## PGMP – Phosphoglucomutase, chloroplastic in Arabidopsis thaliana

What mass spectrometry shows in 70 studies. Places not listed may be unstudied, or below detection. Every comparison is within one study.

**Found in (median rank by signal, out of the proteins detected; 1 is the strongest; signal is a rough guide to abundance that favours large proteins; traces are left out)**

  leaf epidermis (Arabidopsis thaliana with Fusarium graminearum)  no. 170 of 3600 (1 study)
  shoot  no. 230 of 4100 (6 studies, 160 to 660)
  leaf epidermis  no. 220 of 3700 (1 study)
  seedling (Arabidopsis thaliana with Actinacidiphila bryophytorum)  no. 260 of 2400 (1 study)
  seedling (Arabidopsis thaliana with Actinacidiphila cocklensis)  no. 270 of 2400 (1 study)
  rosette  no. 320 of 2500 (5 studies, 250 to 720)
  leaf  no. 320 of 2100 (17 studies, middle half 260 to 540)
  whole plant  no. 510 of 4600 (5 studies, 190 to 720)
  seedling  no. 480 of 3900 (20 studies, middle half 290 to 710)
  seed  no. 1100 of 4600 (2 studies, 970 to 1200)
  cultured cells  no. 1300 of 5100 (2 studies, 930 to 1700)
  root  no. 1900 of 5700 (6 studies, 1200 to 2700)
  dry seed  no. 1500 of 2800 (1 study)
  cell suspension culture  no. 2400 of 4800 (1 study)
  mature pollen  no. 2500 of 3700 (1 study)

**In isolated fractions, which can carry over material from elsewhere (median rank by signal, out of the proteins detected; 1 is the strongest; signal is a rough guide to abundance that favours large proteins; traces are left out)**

  leaf, membranes  no. 43 of 1500 (1 study)
  cotyledon, soluble fraction  no. 140 of 1800 (1 study)
  leaf, apoplastic fluid  no. 120 of 1300 (1 study)
  leaf, ammonium sulfate fraction  no. 140 of 1300 (1 study)
  leaf, soluble fraction  no. 170 of 2000 (2 studies, 48 to 290)
  leaf, chloroplasts  no. 170 of 1400 (1 study)
  leaf apoplast, apoplastic fluid  no. 250 of 1800 (1 study)
  hypocotyl, cytosol  no. 670 of 2900 (1 study)
  leaf apoplast, apoplastic fluid (Arabidopsis thaliana with Albugo candida)  no. 560 of 2000 (1 study)
  leaf apoplast, apoplastic fluid (Arabidopsis thaliana with Albugo laibachii)  no. 570 of 2000 (1 study)
  seed, monosomes  no. 1100 of 6300 (1 study)
  cell suspension culture, soluble fraction  no. 1300 of 6000 (1 study)
  seed, polysomes  no. 1400 of 5300 (1 study)

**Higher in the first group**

  24 h white light vs 0 h (etiolated), in whole seedlings of Arabidopsis thaliana Col-0 grown 3 days in the dark: 2.6x (n=3)
  48 h white light vs 0 h (etiolated), in whole seedlings of Arabidopsis thaliana Col-0 grown 3 days in the dark: 4.2x (n=3)
  72 h white light vs 0 h (etiolated), in whole seedlings of Arabidopsis thaliana Col-0 grown 3 days in the dark: 5.5x (n=3)
  96 h white light vs 0 h (etiolated), in whole seedlings of Arabidopsis thaliana Col-0 grown 3 days in the dark: 6.4x (n=3)
  light-grown vs dark-grown, in Arabidopsis thaliana cell suspension cultures: 1.7x (n=4)

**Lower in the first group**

  phosphate vs phosphate-starved, in Arabidopsis thaliana suspension cell cultures: 1.8x (n=4)
  gun1-101 clpc1 double mutant (20 days) vs wild type (11 days), in seedlings of Arabidopsis thaliana Col-0: 1.7x (n=3)
  bpg2 mutant with heterozygous uS10c deletion vs wild type, in 3-day-old Arabidopsis thaliana seedlings: 1.7x (n=3)
  snap33-1 mutant vs wild type, in 12-day-old Arabidopsis thaliana seedlings: 1.6x (n=3)
  lincomycin vs untreated, in Col-0, in 6-day-old Arabidopsis thaliana Col-0 seedlings: 7.1x (n=3)
  lincomycin vs untreated, in gun1-102 mutant, in 6-day-old Arabidopsis thaliana gun1-102 mutant seedlings: 7.4x (n=3)
  var1-1 mutant vs wild type, under cold stress at 12 °C, in whole Arabidopsis thaliana plants: 2.5x (n=3)
  nitrogen starvation vs control with nitrogen, in atg5 knockout, in Arabidopsis thaliana plants: 2.2x (n=4)
  nitrogen starvation vs control with nitrogen, in atg7 knockout, in Arabidopsis thaliana plants: 2.1x (n=4)
  nitrogen starvation vs control with nitrogen, in atg8 nine-gene mutant, in Arabidopsis thaliana plants: 1.9x (n=4)

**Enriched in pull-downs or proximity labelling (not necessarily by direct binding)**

  SWP73A-YFP pull-down vs YFP-only control, in anti-GFP pull-downs from three-week-old Arabidopsis thaliana plants: 5.8x (n=6)
  SWP73B-YFP pull-down vs YFP-only control, in anti-GFP pull-downs from three-week-old Arabidopsis thaliana plants: 5x (n=6)